**Protein content of the adrenal gland in juvenile female rhesus macaques [1-263 of 7127]**

Whole adrenal glands were taken from female rhesus macaques about 3 years old, ground and lysed in urea, and their proteins measured by data-independent label-free mass spectrometry. The adrenal gland combines a cortex, which makes steroid hormones from cholesterol, with a medulla of catecholamine-secreting chromaffin cells.

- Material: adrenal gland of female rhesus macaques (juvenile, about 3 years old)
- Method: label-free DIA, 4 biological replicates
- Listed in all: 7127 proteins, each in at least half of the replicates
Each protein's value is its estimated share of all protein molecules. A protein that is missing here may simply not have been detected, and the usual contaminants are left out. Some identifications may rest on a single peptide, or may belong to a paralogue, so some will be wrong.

| gene or accession | accession | name | abundance (ppm) |
| --- | --- | --- | --- |
| HBB | F7AV81 | Hemoglobin subunit epsilon 1 | 51000 |
| A0A1D5Q8M5 | A0A1D5Q8M5 |  | 28000 |
| A0A1D5Q7K7 | A0A1D5Q7K7 |  | 23000 |
| EGK_15803 | G7MT40 | Albumin | 23000 |
| A0A1D5R3S0 | A0A1D5R3S0 |  | 22000 |
| HBA1 | I2CVH9 | Hemoglobin subunit alpha | 20000 |
| A0A1D5R944 | A0A1D5R944 |  | 20000 |
| GSTA3 | F7H2T0 | Glutathione S-transferase | 18000 |
| A0A1D5RC92 | A0A1D5RC92 |  | 14000 |
| H2BC10 | A0A1D5RH28 | Histone H2B | 14000 |
| A0A1D5Q690 | A0A1D5Q690 |  | 13000 |
| CHGB | F6RXB4 | Secretogranin-1 | 12000 |
| F6QR30 | F6QR30 |  | 12000 |
| SOD2 | H9EUV0 | Superoxide dismutase | 11000 |
| EGK_06583 | G7NE40 | Hemoglobin epsilon chain | 9600 |
| CYP17A1 | F6WI15 | Steroid 17-alpha-hydroxylase/17,20 lyase | 9400 |
| HSPD1 | H9FTU5 | 60 kDa heat shock protein, mitochondrial | 9300 |
| PRDX3 | H9F6L1 | Thioredoxin-dependent peroxide reductase, mitochondrial | 9000 |
| F7FTZ7 | F7FTZ7 |  | 9000 |
| GAPDH | I2CWU4 | Glyceraldehyde-3-phosphate dehydrogenase | 8700 |
| EGK_19750 | G7N278 | Prosaposin | 8300 |
| EGK_06873 | G7NBZ7 | Adrenal ferredoxin | 7500 |
| EEF1A1 | F7AW94 | Elongation factor 1-alpha | 7400 |
| HSP90AB1 | F7GST0 | Heat shock protein 90 alpha family class B member 1 | 6600 |
| CYP11A1 | I2CWI8 | Cholesterol side-chain cleavage enzyme, mitochondrial | 6500 |
| EGK_19320 | G7N079 | steroid 11beta-monooxygenase | 6100 |
| H9Z595 | H9Z595 |  | 6000 |
| A0A1D5QBY4 | A0A1D5QBY4 |  | 5800 |
| F6VQM7 | F6VQM7 |  | 5600 |
| COL1A2 | H9Z2D1 | Collagen alpha-2(I) chain | 5600 |
| ALDH2 | F6USB4 | aldehyde dehydrogenase (NAD(+)) | 5300 |
| ATP5F1B | F6SIE0 | ATP synthase subunit beta | 5200 |
| AKR1B10 | H9Z1Q8 | Aldo-keto reductase family 1 member B10 | 5100 |
| ATP5F1A | A0A1D5QD91 | ATP synthase subunit alpha | 4600 |
| CYP11B1 | F7A4J7 | Cytochrome P450 family 11 subfamily B member 1 | 4500 |
| HSPA8 | F6RLH5 | Heat shock cognate 71 kDa protein | 4300 |
| TPI1 | H9ZD06 | Triosephosphate isomerase | 4300 |
| EGK_18478 | G7MZ13 | Chromogranin-A | 4300 |
| PEBP1 | F5CI18 | Phosphatidylethanolamine-binding protein 1 | 4200 |
| HSD3B1 | P27365 | 3 beta-hydroxysteroid dehydrogenase/Delta 5-->4-isomerase type 1 | 4200 |
| F7B0T9 | F7B0T9 |  | 4200 |
| MDH2 | G7MNY8 | Malate dehydrogenase | 4000 |
| PKM2 | I0FSN6 | Pyruvate kinase | 3900 |
| VIM | G7N1N6 | Vimentin | 3800 |
| HSPA9 | H9FTU4 | Stress-70 protein, mitochondrial | 3800 |
| SOD1 | H9FMP4 | Superoxide dismutase [Cu-Zn] | 3700 |
| AKR1B1 | G7MME8 | aldose reductase | 3500 |
| EGK_01542 | G7MEA5 | Heat shock 70 kDa protein 6 | 3500 |
| F6YVQ2 | F6YVQ2 |  | 3500 |
| F6RL33 | F6RL33 | Ig-like domain-containing protein | 3400 |
| PRDX5 | H9H3L9 | Peroxiredoxin-5 | 3400 |
| TUBB1 | F6XQ37 | Tubulin beta chain | 3100 |
| TNLG8A | A0A0U5EM75 | CD70 antigen | 3000 |
| PRDX2 | G7NLB5 | Peroxiredoxin-2 | 2800 |
| MDH1 | H9Z920 | Malate dehydrogenase | 2700 |
| EGK_13841 | G7MLM6 | Heterogeneous nuclear ribonucleoproteins A2/B1 | 2700 |
| TRAP1 | F7EHQ6 | Heat shock protein 75 kDa, mitochondrial | 2700 |
| A0A1D5QYU3 | A0A1D5QYU3 |  | 2700 |
| APOA1 | F7FQM7 | Apolipoprotein A-I | 2700 |
| A0A1D5QP80 | A0A1D5QP80 |  | 2600 |
| A0A1D5Q9B4 | A0A1D5Q9B4 |  | 2600 |
| H9ERY2 | H9ERY2 |  | 2600 |
| H1-4 | F7HAN9 | H1.4 linker histone, cluster member | 2500 |
| TRIMCyp | G9MAP5 | Peptidyl-prolyl cis-trans isomerase A | 2500 |
| GSTP1 | H9Z845 | Glutathione S-transferase | 2400 |
| ENO1 | I0FL72 | phosphopyruvate hydratase | 2300 |
| SLC25A43 | F7GUA1 | Solute carrier family 25 member 43 | 2300 |
| A0A1D5RJP1 | A0A1D5RJP1 |  | 2300 |
| ETFB | H9ETC5 | Electron transfer flavoprotein subunit beta | 2200 |
| PRDX6 | F7F6H0 | Peroxiredoxin-6 | 2200 |
| LOC700393 | A0A1D5Q1A5 | Actin, cytoplasmic 1 | 2100 |
| F7EZT6 | F7EZT6 |  | 2100 |
| I2CYY2 | I2CYY2 |  | 2100 |
| F6ZCW2 | F6ZCW2 |  | 2000 |
| DECR1 | A0A1D5RBX4 | 2,4-dienoyl-CoA reductase [(3E)-enoyl-CoA-producing], mitochondrial | 2000 |
| HNRNPC | H9FTS3 | Heterogeneous nuclear ribonucleoproteins C1/C2 isoform b | 2000 |
| F1D885 | F1D885 | Anti-quaternary epitope monoclonal antibody heavy chain | 1900 |
| EGK_08634 | G7NI20 | Phenylethanolamine N-methyltransferase | 1900 |
| DCN | F6PRM5 | Decorin | 1900 |
| EPHX1 | F6XTA5 | Epoxide hydrolase | 1800 |
| A0A1D5QAJ7 | A0A1D5QAJ7 |  | 1800 |
| CS | G7N7C4 | Citrate synthase | 1800 |
| HSPA1B | G7MRK7 | Heat shock 70 kDa protein 1A/1B | 1800 |
| HADH | F7DIX8 | Hydroxyacyl-coenzyme A dehydrogenase, mitochondrial | 1800 |
| RDX | A0A1D5Q9N1 | Radixin | 1800 |
| PDIA3 | F6W4X0 | Protein disulfide-isomerase | 1700 |
| SLC25A3 | F6VER2 | Solute carrier family 25 member 3 | 1700 |
| GOT2 | H9FT65 | Aspartate aminotransferase | 1700 |
| PFN1 | F7H2A5 | Profilin | 1600 |
| LOC714001 | F6TWY4 | Histone H2B | 1600 |
| HNRNPK | F6VJH6 | Heterogeneous nuclear ribonucleoprotein K | 1600 |
| ACTA2 | F7HJJ8 | Actin, cytoplasmic 1 | 1600 |
| ANXA5 | A0A1D5Q264 | Annexin | 1600 |
| ACTN1 | A0A1D5QE04 | Actinin alpha 1 | 1600 |
| IFITM10 | F7H7Y3 | Cathepsin D | 1500 |
| COL6A2 | F6XD59 | Collagen alpha-2(VI) chain | 1500 |
| PGK1 | I0FSL5 | Phosphoglycerate kinase | 1500 |
| MT-CO2 | P98038 | Cytochrome c oxidase subunit 2 | 1500 |
| LDHA | F6R1N2 | L-lactate dehydrogenase | 1400 |
| LOC114677048 | F6X1R9 | trypsin | 1400 |
| NME2 | F7H6X2 | Nucleoside diphosphate kinase | 1400 |
| LDHB | F7HQ10 | L-lactate dehydrogenase | 1400 |
| A0A1D5Q0H4 | A0A1D5Q0H4 |  | 1400 |
| F6U045 | F6U045 |  | 1400 |
| HSPB1 | F6XTF7 | Heat shock protein beta-1 | 1300 |
| ACAA2 | F6VM61 | 3-ketoacyl-CoA thiolase, mitochondrial | 1300 |
| F7DKI0 | F7DKI0 | Ig-like domain-containing protein | 1300 |
| TUFM | F7ELD6 | Elongation factor Tu | 1300 |
| ACADVL | F7D0Y3 | Very long-chain specific acyl-CoA dehydrogenase, mitochondrial | 1300 |
| UQCRC1 | F6PJS7 | Cytochrome b-c1 complex subunit 1, mitochondrial | 1300 |
| ACAT1 | F6XC62 | Acetyl-CoA acetyltransferase, mitochondrial | 1300 |
| MYL6 | A0A1D5R0N5 | Myosin light polypeptide 6 | 1300 |
| PPIB | F7HFK5 | Peptidyl-prolyl cis-trans isomerase | 1300 |
| ANXA6 | H9YVM9 | Annexin | 1300 |
| VDAC2 | F7EV45 | Non-selective voltage-gated ion channel VDAC2 | 1300 |
| A0A1D5QNS3 | A0A1D5QNS3 |  | 1300 |
| A0A1D5QVT4 | A0A1D5QVT4 |  | 1300 |
| A0A1D5QQZ2 | A0A1D5QQZ2 |  | 1300 |
| I2CUW4 | I2CUW4 |  | 1200 |
| HADHA | I0FL67 | Trifunctional enzyme subunit alpha, mitochondrial | 1200 |
| DONSON | F6S4N7 | ATP synthase peripheral stalk subunit OSCP, mitochondrial | 1200 |
| F7FMQ2 | F7FMQ2 |  | 1200 |
| EGK_17828 | G7MVX9 | Isocitrate dehydrogenase [NADP] | 1200 |
| F7HJ40 | F7HJ40 |  | 1200 |
| YWHAG | F6XLR8 | 14-3-3 protein gamma | 1200 |
| A0A1D5Q732 | A0A1D5Q732 |  | 1100 |
| CAT | G7NDL6 | Catalase | 1100 |
| A0A1D5R9W7 | A0A1D5R9W7 |  | 1100 |
| UCHL1 | A0A1D5RBB0 | Ubiquitin carboxyl-terminal hydrolase | 1100 |
| TXN | F6RHG3 | Thioredoxin | 1100 |
| F6SYJ3 | F6SYJ3 |  | 1100 |
| CYP21A2 | F6RRZ9 | Steroid 21-hydroxylase | 1100 |
| ACO2 | A0A1D5RC78 | Aconitate hydratase, mitochondrial | 1100 |
| TKT | I0FJ64 | Transketolase | 1100 |
| RPS27A | F6Q836 | Ubiquitin-ribosomal protein eS31 fusion protein | 1100 |
| NASP | F7F508 | Nuclear autoantigenic sperm protein | 1000 |
| TPM1 | F7GV61 | Tropomyosin 1 | 1000 |
| ETFA | F7GP40 | Electron transfer flavoprotein subunit alpha | 1000 |
| EGK_08523 | G7NHG6 | Medium-chain acyl-CoA ligase ACSF2, mitochondrial | 1000 |
| GSTM5 | H9EYF5 | Glutathione S-transferase | 1000 |
| CFL1 | A0A1D5QNJ4 | Cofilin 1 | 1000 |
| P4HB | H9FV20 | Protein disulfide-isomerase | 1000 |
| RAB1B | H9EQD3 | small monomeric GTPase | 1000 |
| LUM | F6PRP0 | Lumican | 1000 |
| PRDX1 | G7MGP8 | Peroxiredoxin-1 | 1000 |
| H9H2N4 | H9H2N4 |  | 1000 |
| HSPA5 | F7C3R1 | Endoplasmic reticulum chaperone BIP | 1000 |
| SYT2 | F6XQZ0 | Synaptotagmin | 990 |
| STK11 | F7ERL9 | ATP synthase F(1) complex subunit delta, mitochondrial | 980 |
| EGK_06529 | G7NE04 | Tripeptidyl-peptidase 1 | 980 |
| PAPSS2 | F7HUI6 | 3'-phosphoadenosine 5'-phosphosulfate synthase 2 | 970 |
| F7HJS5 | F7HJS5 |  | 950 |
| SLC25A6 | H9EM10 | ADP/ATP translocase | 940 |
| RPLP2 | F7BM66 | Large ribosomal subunit protein P2 | 920 |
| SCARB1 | H9EW01 | Scavenger receptor class B member 1 | 920 |
| COL6A3 | F7AG82 | Collagen type VI alpha 3 chain | 910 |
| A0A1D5R424 | A0A1D5R424 |  | 910 |
| A0A1D5QCV8 | A0A1D5QCV8 |  | 890 |
| HIBADH | F6W2R9 | 3-hydroxyisobutyrate dehydrogenase | 890 |
| PCBP1 | G7NA92 | Poly(rC)-binding protein 1 | 880 |
| RPS3 | F7A782 | Small ribosomal subunit protein uS3 | 870 |
| EEF2 | A0A1D5QQX5 | Elongation factor 2 | 850 |
| A0A1D5Q4D3 | A0A1D5Q4D3 |  | 850 |
| A0A1D5QPJ7 | A0A1D5QPJ7 |  | 830 |
| AHNAK | F6S2X3 | AHNAK nucleoprotein | 820 |
| RAN | A0A1D5Q7K4 | GTP-binding nuclear protein Ran | 820 |
| SERPINA1 | F6SEN6 | Alpha-1-antitrypsin | 820 |
| F7FKY6 | F7FKY6 |  | 810 |
| EGK_12095 | G7MJR4 | Serotransferrin | 810 |
| CYCS | G7MPT8 | Cytochrome c | 810 |
| PHB2 | H9FPI0 | Prohibitin | 800 |
| EGK_13158 | G7MMF4 | Collagen alpha-1(VI) chain | 800 |
| STOML3 | F6UXM2 | Stomatin like 3 | 800 |
| ADA | F7AJ20 | Adenosine deaminase | 790 |
| KATNAL2 | F7DD56 | Katanin p60 ATPase-containing subunit A-like 2 | 790 |
| AHCY | H9ES33 | Adenosylhomocysteinase | 780 |
| HSPCA | Q3YAP6 | Heat shock 90kDa protein 1, alpha | 780 |
| PRELP | F7FA61 | Prolargin | 780 |
| COX5A | G7MYC6 | Cytochrome c oxidase subunit 5A, mitochondrial | 780 |
| HNRNPD | F7APH2 | Heterogeneous nuclear ribonucleoprotein D0 | 760 |
| OGN | F6TE11 | Mimecan | 760 |
| EGK_19679 | G7N217 | Secreted protein | 760 |
| A0A1D5RDJ3 | A0A1D5RDJ3 |  | 760 |
| F7H1H7 | F7H1H7 |  | 760 |
| ACSL1 | G7MSE1 | Long-chain-fatty-acid--CoA ligase | 730 |
| EGK_07229 | G7NF95 | Dopamine beta-hydroxylase | 720 |
| HNRNPH1 | F7G3L4 | Heteroous nuclear ribonucleoprotein H1 | 720 |
| F7C7H6 | F7C7H6 |  | 710 |
| C1QBP | F7HPK9 | Complement component 1 Q subcomponent-binding protein, mitochondrial | 680 |
| ARF1 | F7H235 | ADP-ribosylation factor | 680 |
| LOC106996346 | F6U6B5 | Small ribosomal subunit protein uS2 | 660 |
| A0A1D5R4U5 | A0A1D5R4U5 |  | 660 |
| EEF1B2 | I0FGN5 | Elongation factor 1-beta | 660 |
| A0A1D5QRV5 | A0A1D5QRV5 |  | 660 |
| YWHAE | A0A1D5Q9M4 | 14-3-3 protein epsilon | 660 |
| CYB5B | A0A1D5QKE2 | Cytochrome b5 type B | 650 |
| F7C0H2 | F7C0H2 |  | 640 |
| RPL12 | F7AD35 | Large ribosomal subunit protein uL11 | 640 |
| A0A1D5R3A7 | A0A1D5R3A7 |  | 640 |
| ALDH6A1 | F7E2B9 | Methylmalonate-semialdehyde/malonate-semialdehyde dehydrogenase [acylating], mitochondrial | 640 |
| A0A1D5QBY1 | A0A1D5QBY1 |  | 630 |
| SYNRG | F7GW55 | Synergin gamma | 630 |
| EGK_07584 | G7NFE9 | Transitional endoplasmic reticulum ATPase | 630 |
| A0A1D5Q0T7 | A0A1D5Q0T7 |  | 630 |
| EGK_12957 | G7NQN4 | Peptidase S1 domain-containing protein | 630 |
| FLNA | H9FRS8 | Filamin-A isoform 2 | 620 |
| CYB5A | A0A1D5Q2B7 | Cytochrome b5 | 620 |
| ACTN4 | A0A1D5QZ63 | Actinin alpha 4 | 620 |
| GSTM2 | H9Z841 | Glutathione S-transferase | 620 |
| A0A1D5QFC8 | A0A1D5QFC8 |  | 610 |
| SDHA | H9ETF9 | Succinate dehydrogenase [ubiquinone] flavoprotein subunit, mitochondrial | 610 |
| UBA1 | G7NT38 | Ubiquitin-like modifier-activating enzyme 1 | 610 |
| PTGES3 | A0A1D5Q915 | Prostaglandin E synthase 3 | 610 |
| NCL | H9H3Z4 | Nucleolin | 610 |
| ERP29 | F6QVU7 | Endoplasmic reticulum resident protein 29 | 600 |
| TALDO1 | F6QDW4 | Transaldolase | 600 |
| CCT8 | G7MN53 | T-complex protein 1 subunit theta | 600 |
| RAB33B | F6PJJ4 | small monomeric GTPase | 590 |
| UGP2 | A0A1D5QVG3 | UTP--glucose-1-phosphate uridylyltransferase | 590 |
| EGK_03116 | G7N440 | NADH-cytochrome b5 reductase | 590 |
| AK2 | A0A1D5QK39 | Adenylate kinase 2, mitochondrial | 580 |
| LOC114669832 | F7CA49 | Single Ig IL-1-related receptor | 580 |
| ENO3 | F7E3W2 | Beta-enolase | 580 |
| H9FUK7 | H9FUK7 |  | 580 |
| PPA1 | H9EP38 | Inorganic pyrophosphatase | 580 |
| HSD17B4 | H9Z8E0 | Peroxisomal multifunctional enzyme type 2 | 580 |
| A0A1D5QQ28 | A0A1D5QQ28 |  | 570 |
| VCL | F7F2A5 | Vinculin | 570 |
| A0A1D5Q5I8 | A0A1D5Q5I8 |  | 570 |
| DLD | A0A1D5Q7R9 | Dihydrolipoyl dehydrogenase | 570 |
| APOE | I2CYL7 | Apolipoprotein E | 560 |
| FAM186B | F7A467 | Family with sequence similarity 186 member B | 560 |
| PGAM1 | F7GGM3 | Phosphoglycerate mutase | 560 |
| LOC705178 | F6V7Y3 | Cytochrome b-c1 complex subunit Rieske, mitochondrial | 560 |
| MGARP | F7HQ57 | Mitochondria localized glutamic acid rich protein | 550 |
| HNRNPU | F6R0Z9 | Heterogeneous nuclear ribonucleoprotein U | 550 |
| CLTC | A0A1D5R8V0 | Clathrin heavy chain | 550 |
| EGK_03076 | G7N3X9 | Xaa-Pro aminopeptidase 3 | 550 |
| POR | A0A1D5Q4C0 | NADPH--cytochrome P450 reductase | 540 |
| I2CYD2 | I2CYD2 |  | 540 |
| EGK_04544 | G7N8C0 | Peptidyl-prolyl cis-trans isomerase | 540 |
| F7FVR3 | F7FVR3 |  | 540 |
| DLST | F6YI09 | Dihydrolipoyllysine-residue succinyltransferase component of 2-oxoglutarate dehydrogenase complex, mitochondrial | 540 |
| GLRX | F7GJV9 | Glutaredoxin-1 | 530 |
| HNRNPA1 | F7HT55 | Heterogeneous nuclear ribonucleoprotein A1 isoform b | 530 |
| F7G7E5 | F7G7E5 |  | 530 |
| YWHAB | F6XFG9 | 14-3-3 protein beta/alpha | 530 |
| PTMS | A0A1D5R9J3 | Parathymosin | 530 |
| A0A1D5QWN7 | A0A1D5QWN7 |  | 520 |
| ACO1 | F7HA06 | Cytoplasmic aconitate hydratase | 520 |
| ESD | F6Z3Y0 | S-formylglutathione hydrolase | 520 |
| A0A1D5QFW0 | A0A1D5QFW0 |  | 520 |
| ARPC5 | H9ETU5 | Actin-related protein 2/3 complex subunit 5 | 520 |
| TAF9 | H9FZ01 | Adenylate kinase isoenzyme 6 isoform a | 510 |
| CMAS | F7H7Q2 | N-acylneuraminate cytidylyltransferase | 510 |
| VDAC3 | H9EMH4 | Non-selective voltage-gated ion channel VDAC3 | 510 |
| A0A1D5QFF8 | A0A1D5QFF8 |  | 510 |
| MGST2 | F6RJ20 | Microsomal glutathione S-transferase 2 | 510 |
| UQCRC2 | F6QWF3 | Ubiquinol-cytochrome c reductase core protein II | 510 |
| ST13 | F6T7N7 | ST13 Hsp70 interacting protein | 500 |
| F7AUM4 | F7AUM4 |  | 500 |
| EGK_14701 | G7MRH9 | RNA helicase | 490 |
| ATP5PD | F6PTT2 | ATP synthase peripheral stalk subunit d | 490 |

The cortical steroidogenic pathway stands out near the top: cholesterol side-chain cleavage enzyme, adrenal ferredoxin, 3β-hydroxysteroid dehydrogenase, 17α-hydroxylase and 11β-hydroxylase, alongside abundant mitochondrial antioxidant enzymes such as SOD2 and PRDX3. Chromogranin A and secretogranin-1 come from the medullary chromaffin cells. Hemoglobin and albumin rank high because this small gland is richly perfused and holds blood.